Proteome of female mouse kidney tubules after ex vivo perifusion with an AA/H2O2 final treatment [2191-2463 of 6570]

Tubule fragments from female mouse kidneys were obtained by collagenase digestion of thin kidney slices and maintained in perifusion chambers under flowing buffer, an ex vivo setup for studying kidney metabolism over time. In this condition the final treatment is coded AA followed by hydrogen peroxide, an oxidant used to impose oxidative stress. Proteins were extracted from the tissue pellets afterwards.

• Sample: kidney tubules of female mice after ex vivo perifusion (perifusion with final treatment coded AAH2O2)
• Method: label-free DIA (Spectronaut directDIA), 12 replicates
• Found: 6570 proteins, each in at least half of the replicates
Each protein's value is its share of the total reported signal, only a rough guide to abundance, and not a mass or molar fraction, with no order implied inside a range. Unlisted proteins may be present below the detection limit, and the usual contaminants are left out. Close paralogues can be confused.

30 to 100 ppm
{"Gene name": "Abce1", "Protein": "ATP-binding cassette sub-family E member 1"}
{"Gene name": "Abraxas2", "Protein": "BRISC complex subunit Abraxas 2"}
{"Gene name": "Ace2", "Protein": "Angiotensin-converting enzyme 2"}
{"Gene name": "Adck2", "Protein": "Uncharacterized aarF domain-containing protein kinase 2"}
{"Gene name": "Ahcyl2", "Protein": "Putative adenosylhomocysteinase 3"}
{"Gene name": "Aimp2", "Protein": "Aminoacyl tRNA synthase complex-interacting multifunctional protein 2"}
{"Gene name": "Alcam", "Protein": "CD166 antigen"}
{"Gene name": "Alg2", "Protein": "Alpha-1,3/1,6-mannosyltransferase ALG2"}
{"Gene name": "Anxa1", "Protein": "Annexin A1"}
{"Gene name": "Ap3s1", "Protein": "AP-3 complex subunit sigma-1"}
{"Gene name": "Aprt", "Protein": "Adenine phosphoribosyltransferase"}
{"Gene name": "Arhgef16", "Protein": "Rho guanine nucleotide exchange factor 16"}
{"Gene name": "Arl2", "Protein": "ADP-ribosylation factor-like protein 2"}
{"Gene name": "Arl3", "Protein": "ADP-ribosylation factor-like protein 3"}
{"Gene name": "Arvcf", "Protein": "Splicing regulator ARVCF"}
{"Gene name": "Asph", "Protein": "Aspartyl/asparaginyl beta-hydroxylase"}
{"Gene name": "Atad1", "Protein": "Outer mitochondrial transmembrane helix translocase"}
{"Gene name": "B2m", "Protein": "Beta-2-microglobulin"}
{"Gene name": "Babam1", "Protein": "BRISC and BRCA1-A complex member 1"}
{"Gene name": "Bag1", "Protein": "BAG family molecular chaperone regulator 1"}
{"Gene name": "Bag6", "Protein": "Large proline-rich protein BAG6"}
{"Gene name": "Bid", "Protein": "BH3-interacting domain death agonist"}
{"Gene name": "Blvrb", "Protein": "Flavin reductase (NADPH)"}
{"Gene name": "Bola1", "Protein": "BolA-like protein 1"}
{"Gene name": "Ca4", "Protein": "Carbonic anhydrase 4"}
{"Gene name": "Capg", "Protein": "Macrophage-capping protein"}
{"Gene name": "Ccdc51", "Protein": "Mitochondrial potassium channel"}
{"Gene name": "Cd2ap", "Protein": "CD2-associated protein"}
{"Gene name": "Cgref1", "Protein": "Cell growth regulator with EF hand domain protein 1"}
{"Gene name": "Chchd4", "Protein": "Mitochondrial intermembrane space import and assembly protein 40"}
{"Gene name": "Clcc1", "Protein": "Chloride channel CLIC-like protein 1"}
{"Gene name": "Clcnkb", "Protein": "Chloride channel protein ClC-Kb"}
{"Gene name": "Cnn2", "Protein": "Calponin-2"}
{"Gene name": "Commd1", "Protein": "COMM domain-containing protein 1"}
{"Gene name": "Commd10", "Protein": "COMM domain-containing protein 10"}
{"Gene name": "Commd7", "Protein": "COMM domain-containing protein 7"}
{"Gene name": "Coq10b", "Protein": "Coenzyme Q-binding protein COQ10 homolog B, mitochondrial"}
{"Gene name": "Coq3", "Protein": "Ubiquinone biosynthesis O-methyltransferase, mitochondrial"}
{"Gene name": "Cox7a1", "Protein": "Cytochrome c oxidase subunit 7A1, mitochondrial"}
{"Gene name": "Crk", "Protein": "Adapter molecule crk"}
{"Gene name": "Csnk1a1", "Protein": "Casein kinase I isoform alpha"}
{"Gene name": "Cstf2", "Protein": "Cleavage stimulation factor subunit 2"}
{"Gene name": "Ctsc", "Protein": "Dipeptidyl peptidase 1"}
{"Gene name": "Cul3", "Protein": "Cullin-3"}
{"Gene name": "Cul5", "Protein": "Cullin-5"}
{"Gene name": "Cyp2d12", "Protein": "Cytochrome P450"}
{"Gene name": "Cyp2e1", "Protein": "Cytochrome P450 2E1"}
{"Gene name": "Dctn6", "Protein": "Dynactin subunit 6"}
{"Gene name": "Ddrgk1", "Protein": "DDRGK domain-containing protein 1"}
{"Gene name": "Decr2", "Protein": "Peroxisomal 2,4-dienoyl-CoA reductase [(3E)-enoyl-CoA-producing]"}
{"Gene name": "Dynlrb1", "Protein": "Dynein light chain roadblock-type 1"}
{"Gene name": "Ebna1bp2", "Protein": "Probable rRNA-processing protein EBP2"}
{"Gene name": "Ebp", "Protein": "3-beta-hydroxysteroid-Delta(8),Delta(7)-isomerase"}
{"Gene name": "Efhd2", "Protein": "EF-hand domain-containing protein D2"}
{"Gene name": "Ei24", "Protein": "Etoposide-induced protein 2.4"}
{"Gene name": "Eif3g", "Protein": "Eukaryotic translation initiation factor 3 subunit G"}
{"Gene name": "Eps15", "Protein": "Epidermal growth factor receptor substrate 15"}
{"Gene name": "Erap1", "Protein": "Endoplasmic reticulum aminopeptidase 1"}
{"Gene name": "Ero1a", "Protein": "ERO1-like protein alpha"}
{"Gene name": "Exosc10", "Protein": "Exosome complex component 10"}
{"Gene name": "Faah", "Protein": "Fatty-acid amide hydrolase 1"}
{"Gene name": "Fads3", "Protein": "Fatty acid desaturase 3"}
{"Gene name": "Fam107b", "Protein": "Protein FAM107B"}
{"Gene name": "Farp1", "Protein": "FERM, ARHGEF and pleckstrin domain-containing protein 1"}
{"Gene name": "Fgg", "Protein": "Fibrinogen gamma chain"}
{"Gene name": "Furin", "Protein": "Furin"}
{"Gene name": "Fxr2", "Protein": "RNA-binding protein FXR2"}
{"Gene name": "Gabarapl1", "Protein": "Gamma-aminobutyric acid receptor-associated protein-like 1"}
{"Gene name": "Galnt3", "Protein": "Polypeptide N-acetylgalactosaminyltransferase 3"}
{"Gene name": "Glod5", "Protein": "Glyoxalase domain-containing protein 5"}
{"Gene name": "Gm4952", "Protein": "Glycine N-acyltransferase-like protein"}
{"Gene name": "Gopc", "Protein": "Golgi-associated PDZ and coiled-coil motif-containing protein"}
{"Gene name": "Gripap1", "Protein": "GRIP1-associated protein 1"}
{"Gene name": "H2-L", "Protein": "H-2 class I histocompatibility antigen, L-D alpha chain"}
{"Gene name": "Hdac1", "Protein": "Histone deacetylase 1"}
{"Gene name": "Hkdc1", "Protein": "Hexokinase HKDC1"}
{"Gene name": "Hook3", "Protein": "Protein Hook homolog 3"}
{"Gene name": "Igbp1", "Protein": "Immunoglobulin-binding protein 1"}
{"Gene name": "Igfbp7", "Protein": "Insulin-like growth factor-binding protein 7"}
{"Gene name": "Ipo7", "Protein": "Importin-7"}
{"Gene name": "Itm2b", "Protein": "Integral membrane protein 2B"}
{"Gene name": "Kcnj16", "Protein": "Inward rectifier potassium channel 16"}
{"Gene name": "Kpna1", "Protein": "Importin subunit alpha-5"}
{"Gene name": "Lamtor2", "Protein": "Ragulator complex protein LAMTOR2"}
{"Gene name": "Lamtor3", "Protein": "Ragulator complex protein LAMTOR3"}
{"Gene name": "Lipt2", "Protein": "Octanoyl-[acyl-carrier-protein]:protein N-octanoyltransferase LIPT2, mitochondrial"}
{"Gene name": "Lonp2", "Protein": "Lon protease homolog 2, peroxisomal"}
{"Gene name": "Map7", "Protein": "Ensconsin"}
{"Gene name": "Mapk3", "Protein": "Mitogen-activated protein kinase 3"}
{"Gene name": "Mark2", "Protein": "Serine/threonine-protein kinase MARK2"}
{"Gene name": "Meak7", "Protein": "MTOR-associated protein MEAK7"}
{"Gene name": "Mettl15", "Protein": "12S rRNA N(4)-cytidine methyltransferase METTL15"}
{"Gene name": "Mfn2", "Protein": "Mitofusin-2"}
{"Gene name": "Misp3", "Protein": "MISP family member 3"}
{"Gene name": "Mpi", "Protein": "Mannose-6-phosphate isomerase"}
{"Gene name": "Mrpl16", "Protein": "Large ribosomal subunit protein uL16m"}
{"Gene name": "Mrpl20", "Protein": "Large ribosomal subunit protein bL20m"}
{"Gene name": "Mrpl40", "Protein": "Large ribosomal subunit protein mL40"}
{"Gene name": "Mrpl48", "Protein": "Large ribosomal subunit protein mL48"}
{"Gene name": "Mrpl49", "Protein": "Large ribosomal subunit protein mL49"}
{"Gene name": "Mrps11", "Protein": "Small ribosomal subunit protein uS11m"}
{"Gene name": "Mrps14", "Protein": "Small ribosomal subunit protein uS14m"}
{"Gene name": "Mrps18a", "Protein": "Large ribosomal subunit protein mL66"}
{"Gene name": "Mrps2", "Protein": "Small ribosomal subunit protein uS2m"}
{"Gene name": "Mrps24", "Protein": "Small ribosomal subunit protein uS3m"}
{"Gene name": "Mttp", "Protein": "Microsomal triglyceride transfer protein large subunit"}
{"Gene name": "Myh11", "Protein": "Myosin-11"}
{"Gene name": "Myorg", "Protein": "Myogenesis-regulating glycosidase"}
{"Gene name": "Nae1", "Protein": "NEDD8-activating enzyme E1 regulatory subunit"}
{"Gene name": "Nagk", "Protein": "N-acetyl-D-glucosamine kinase"}
{"Gene name": "Napg", "Protein": "Gamma-soluble NSF attachment protein"}
{"Gene name": "Ncbp2", "Protein": "Nuclear cap-binding protein subunit 2"}
{"Gene name": "Ncbp2as2", "Protein": "Ncbp2 antisense 2 (head to head)"}
{"Gene name": "Nedd4", "Protein": "E3 ubiquitin-protein ligase NEDD4"}
{"Gene name": "Nemf", "Protein": "Ribosome quality control complex subunit NEMF"}
{"Gene name": "Nisch", "Protein": "Nischarin"}
{"Gene name": "Nmnat3", "Protein": "Nicotinamide/nicotinic acid mononucleotide adenylyltransferase 3"}
{"Gene name": "Nox4", "Protein": "NADPH oxidase 4"}
{"Gene name": "Nsdhl", "Protein": "Sterol-4-alpha-carboxylate 3-dehydrogenase, decarboxylating"}
{"Gene name": "Nubpl", "Protein": "Iron-sulfur cluster transfer protein NUBPL"}
{"Gene name": "Nudt2", "Protein": "Bis(5'-nucleosyl)-tetraphosphatase [asymmetrical]"}
{"Gene name": "Nudt5", "Protein": "ADP-sugar pyrophosphatase"}
{"Gene name": "Nudt7", "Protein": "Peroxisomal coenzyme A diphosphatase NUDT7"}
{"Gene name": "Numa1", "Protein": "Nuclear mitotic apparatus protein 1"}
{"Gene name": "Nup155", "Protein": "Nuclear pore complex protein Nup155"}
{"Gene name": "Nup93", "Protein": "Nuclear pore complex protein Nup93"}
{"Gene name": "Odr4", "Protein": "Protein odr-4 homolog"}
{"Gene name": "Pacsin2", "Protein": "Protein kinase C and casein kinase substrate in neurons protein 2"}
{"Gene name": "Pacsin3", "Protein": "Protein kinase C and casein kinase II substrate protein 3"}
{"Gene name": "Pak2", "Protein": "Serine/threonine-protein kinase PAK 2"}
{"Gene name": "Paqr9", "Protein": "Membrane progesterone receptor epsilon"}
{"Gene name": "Patj", "Protein": "InaD-like protein"}
{"Gene name": "Paxbp1", "Protein": "PAX3- and PAX7-binding protein 1"}
{"Gene name": "Pctp", "Protein": "Phosphatidylcholine transfer protein"}
{"Gene name": "Pdp1", "Protein": "[Pyruvate dehydrogenase [acetyl-transferring]]-phosphatase 1, mitochondrial"}
{"Gene name": "Pex11g", "Protein": "Peroxisomal membrane protein 11C"}
{"Gene name": "Pfas", "Protein": "Phosphoribosylformylglycinamidine synthase"}
{"Gene name": "Pfdn2", "Protein": "Prefoldin subunit 2"}
{"Gene name": "Pgm2", "Protein": "Phosphopentomutase"}
{"Gene name": "Phldb2", "Protein": "Pleckstrin homology-like domain family B member 2"}
{"Gene name": "Pkd2", "Protein": "Polycystin-2"}
{"Gene name": "Plaa", "Protein": "Phospholipase A-2-activating protein"}
{"Gene name": "Plin3", "Protein": "Perilipin-3"}
{"Gene name": "Plpp3", "Protein": "Phospholipid phosphatase 3"}
{"Gene name": "Pmm2", "Protein": "Phosphomannomutase 2"}
{"Gene name": "Pnpla6", "Protein": "Patatin-like phospholipase domain-containing protein 6"}
{"Gene name": "Pnpla8", "Protein": "Calcium-independent phospholipase A2-gamma"}
{"Gene name": "Ppat", "Protein": "Amidophosphoribosyltransferase"}
{"Gene name": "Ppid", "Protein": "Peptidyl-prolyl cis-trans isomerase D"}
{"Gene name": "Ppp1r21", "Protein": "Protein phosphatase 1 regulatory subunit 21"}
{"Gene name": "Ppp1r9b", "Protein": "Neurabin-2"}
{"Gene name": "Ppp2r2a", "Protein": "Serine/threonine-protein phosphatase 2A 55 kDa regulatory subunit B alpha isoform"}
{"Gene name": "Ppp5c", "Protein": "Serine/threonine-protein phosphatase 5"}
{"Gene name": "Prkar1a", "Protein": "cAMP-dependent protein kinase type I-alpha regulatory subunit"}
{"Gene name": "Psph", "Protein": "Phosphoserine phosphatase"}
{"Gene name": "Ptgs1", "Protein": "Prostaglandin G/H synthase 1"}
{"Gene name": "Pvalb", "Protein": "Parvalbumin alpha"}
{"Gene name": "Rab9a", "Protein": "Ras-related protein Rab-9A"}
{"Gene name": "Ranbp2", "Protein": "E3 SUMO-protein ligase RanBP2"}
{"Gene name": "Rap1gap2", "Protein": "Rap1 GTPase-activating protein 2"}
{"Gene name": "Rap1gds1", "Protein": "Rap1 GTPase-GDP dissociation stimulator 1"}
{"Gene name": "Rbm47", "Protein": "RNA-binding protein 47"}
{"Gene name": "Rcc2", "Protein": "Protein RCC2"}
{"Gene name": "Rdh11", "Protein": "Retinol dehydrogenase 11"}
{"Gene name": "Rif1", "Protein": "Telomere-associated protein RIF1"}
{"Gene name": "Rpl36a", "Protein": "Large ribosomal subunit protein eL42"}
{"Gene name": "Rpl37a", "Protein": "Large ribosomal subunit protein eL43"}
{"Gene name": "Rps17", "Protein": "Small ribosomal subunit protein eS17"}
{"Gene name": "Safb", "Protein": "Scaffold attachment factor B1"}
{"Gene name": "Samhd1", "Protein": "Deoxynucleoside triphosphate triphosphohydrolase SAMHD1"}
{"Gene name": "Sat2", "Protein": "Thialysine N-epsilon-acetyltransferase"}
{"Gene name": "Sec63", "Protein": "Translocation protein SEC63 homolog"}
{"Gene name": "Selenos", "Protein": "Selenoprotein S"}
{"Gene name": "Serpina1a/Serpina1c", "Protein": "Alpha-1-antitrypsin 1-1"}
{"Gene name": "Serpinb9", "Protein": "Leukocyte elastase inhibitor"}
{"Gene name": "Sf3b4", "Protein": "Splicing factor 3B subunit 4"}
{"Gene name": "Sirt3", "Protein": "NAD-dependent protein deacetylase sirtuin-3"}
{"Gene name": "Slc12a2", "Protein": "Solute carrier family 12 member 2"}
{"Gene name": "Slc19a1", "Protein": "Reduced folate transporter"}
{"Gene name": "Slc1a1", "Protein": "Excitatory amino acid transporter 3"}
{"Gene name": "Slc25a25", "Protein": "Mitochondrial adenyl nucleotide antiporter SLC25A25"}
{"Gene name": "Slc25a40", "Protein": "Mitochondrial glutathione transporter SLC25A40"}
{"Gene name": "Slc27a4", "Protein": "Long-chain fatty acid transport protein 4"}
{"Gene name": "Slc33a1", "Protein": "Acetyl-coenzyme A transporter 1"}
{"Gene name": "Smc3", "Protein": "Structural maintenance of chromosomes protein 3"}
{"Gene name": "Sntb2", "Protein": "Beta-2-syntrophin"}
{"Gene name": "Snx27", "Protein": "Sorting nexin-27"}
{"Gene name": "Sorbs3", "Protein": "Vinexin"}
{"Gene name": "Spcs2", "Protein": "Signal peptidase complex subunit 2"}
{"Gene name": "Spink1", "Protein": "Serine protease inhibitor Kazal-type 1"}
{"Gene name": "Sptbn2", "Protein": "Spectrin beta chain"}
{"Gene name": "Sptlc1", "Protein": "Serine palmitoyltransferase 1"}
{"Gene name": "Sptlc2", "Protein": "Serine palmitoyltransferase 2"}
{"Gene name": "Srp14", "Protein": "Signal recognition particle 14 kDa protein"}
{"Gene name": "Srsf4", "Protein": "Serine/arginine-rich splicing factor 4"}
{"Gene name": "Stard7", "Protein": "StAR-related lipid transfer protein 7, mitochondrial"}
{"Gene name": "Stk24", "Protein": "Serine/threonine-protein kinase 24"}
{"Gene name": "Strap", "Protein": "Serine-threonine kinase receptor-associated protein"}
{"Gene name": "Strn3", "Protein": "Striatin-3"}
{"Gene name": "Stx8", "Protein": "Syntaxin-8"}
{"Gene name": "Stxbp3", "Protein": "Syntaxin-binding protein 3"}
{"Gene name": "Suco", "Protein": "SUN domain-containing ossification factor"}
{"Gene name": "Syngr1", "Protein": "Synaptogyrin-1"}
{"Gene name": "Szt2", "Protein": "KICSTOR complex protein SZT2"}
{"Gene name": "Tacstd2", "Protein": "Tumor-associated calcium signal transducer 2"}
{"Gene name": "Tax1bp3", "Protein": "Tax1-binding protein 3"}
{"Gene name": "Tbcel", "Protein": "Tubulin-specific chaperone cofactor E-like protein"}
{"Gene name": "Tcn2", "Protein": "Transcobalamin-2"}
{"Gene name": "Tes", "Protein": "Testin"}
{"Gene name": "Timm29", "Protein": "Mitochondrial import inner membrane translocase subunit Tim29"}
{"Gene name": "Tmem176b", "Protein": "Transmembrane protein 176B"}
{"Gene name": "Tmem177", "Protein": "Transmembrane protein 177"}
{"Gene name": "Tmem214", "Protein": "Transmembrane protein 214"}
{"Gene name": "Tnpo1", "Protein": "Transportin-1"}
{"Gene name": "Tns2", "Protein": "Tensin-2"}
{"Gene name": "Tom1", "Protein": "Target of Myb1 membrane trafficking protein"}
{"Gene name": "Top2b", "Protein": "DNA topoisomerase 2-beta"}
{"Gene name": "Tpr", "Protein": "Nucleoprotein TPR"}
{"Gene name": "Trim25", "Protein": "E3 ubiquitin/ISG15 ligase TRIM25"}
{"Gene name": "Trmu", "Protein": "Mitochondrial tRNA-specific 2-thiouridylase 1"}
{"Gene name": "Tsr2", "Protein": "Pre-rRNA-processing protein TSR2 homolog"}
{"Gene name": "Txn2", "Protein": "Thioredoxin, mitochondrial"}
{"Gene name": "Txnrd2", "Protein": "Thioredoxin reductase 2, mitochondrial"}
{"Gene name": "Txnrd3", "Protein": "Thioredoxin reductase 3"}
{"Gene name": "Ube2r2", "Protein": "Ubiquitin-conjugating enzyme E2 R2"}
{"Gene name": "Ubl3", "Protein": "Ubiquitin-like protein 3"}
{"Gene name": "Uck1", "Protein": "Uridine-cytidine kinase 1"}
{"Gene name": "Uqcc5", "Protein": "Ubiquinol-cytochrome c reductase complex assembly factor 5"}
{"Gene name": "Vmp1", "Protein": "Vacuole membrane protein 1"}
{"Gene name": "Vps33a", "Protein": "Vacuolar protein sorting-associated protein 33A"}
{"Gene name": "Wdr91", "Protein": "WD repeat-containing protein 91"}
{"Gene name": "Wipi2", "Protein": "WD repeat domain phosphoinositide-interacting protein 2"}
{"Gene name": "Ykt6", "Protein": "Synaptobrevin homolog YKT6"}

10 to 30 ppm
{"Gene": "Aarsd1", "Description": "Alanyl-tRNA editing protein Aarsd1"}
{"Gene": "Ace", "Description": "Angiotensin-converting enzyme"}
{"Gene": "Akr1c13", "Description": "Aldo-keto reductase family 1 member C13"}
{"Gene": "Btd", "Description": "Biotinidase"}
{"Gene": "Capn1", "Description": "Calpain-1 catalytic subunit"}
{"Gene": "Cars2", "Description": "Probable cysteine--tRNA ligase, mitochondrial"}
{"Gene": "Cd36", "Description": "Platelet glycoprotein 4"}
{"Gene": "Cdc37", "Description": "Hsp90 co-chaperone Cdc37"}
{"Gene": "Copg2", "Description": "Coatomer subunit gamma-2"}
{"Gene": "Cox15", "Description": "Heme A synthase COX15"}
{"Gene": "Cys1", "Description": "Cystin-1"}
{"Gene": "Denr", "Description": "Density-regulated protein"}
{"Gene": "Dmac2l", "Description": "ATP synthase subunit s, mitochondrial"}
{"Gene": "Dnajc8", "Description": "DnaJ homolog subfamily C member 8"}
{"Gene": "Dnph1", "Description": "5-hydroxymethyl-dUMP N-hydrolase"}
{"Gene": "Exoc2", "Description": "Exocyst complex component 2"}
{"Gene": "Exoc4", "Description": "Exocyst complex component 4"}
{"Gene": "Gosr1", "Description": "Golgi SNAP receptor complex member 1"}
{"Gene": "Gpam", "Description": "Glycerol-3-phosphate acyltransferase 1, mitochondrial"}
{"Gene": "Ilvbl", "Description": "2-hydroxyacyl-CoA lyase 2"}
{"Gene": "Macf1", "Description": "Microtubule-actin cross-linking factor 1, isoforms 1/2/3/4"}
{"Gene": "Mmgt1", "Description": "ER membrane protein complex subunit 5"}
{"Gene": "Mprip", "Description": "Myosin phosphatase Rho-interacting protein"}
{"Gene": "Muc1", "Description": "Mucin-1"}
{"Gene": "Oma1", "Description": "Metalloendopeptidase OMA1, mitochondrial"}
{"Gene": "Osbpl1a", "Description": "Oxysterol-binding protein-related protein 1"}
{"Gene": "Phpt1", "Description": "14 kDa phosphohistidine phosphatase"}
{"Gene": "Plgrkt", "Description": "Plasminogen receptor (KT)"}
{"Gene": "Ptgds", "Description": "Prostaglandin-H2 D-isomerase"}
{"Gene": "Pxmp4", "Description": "Peroxisomal membrane protein 4"}
{"Gene": "Rabggta", "Description": "Geranylgeranyl transferase type-2 subunit alpha"}
{"Gene": "Reep5", "Description": "Receptor expression-enhancing protein 5"}
{"Gene": "Rsl1d1", "Description": "Ribosomal L1 domain-containing protein 1"}
{"Gene": "Sdhaf1", "Description": "Succinate dehydrogenase assembly factor 1, mitochondrial"}
{"Gene": "Sirt5", "Description": "NAD-dependent protein deacylase sirtuin-5, mitochondrial"}
{"Gene": "Snrpd1", "Description": "Small nuclear ribonucleoprotein Sm D1"}
{"Gene": "Snx7", "Description": "Sorting nexin-7"}
{"Gene": "Ssr4", "Description": "Translocon-associated protein subunit delta"}
{"Gene": "Syncrip", "Description": "Heterogeneous nuclear ribonucleoprotein Q"}
{"Gene": "Vbp1", "Description": "Prefoldin subunit 3"}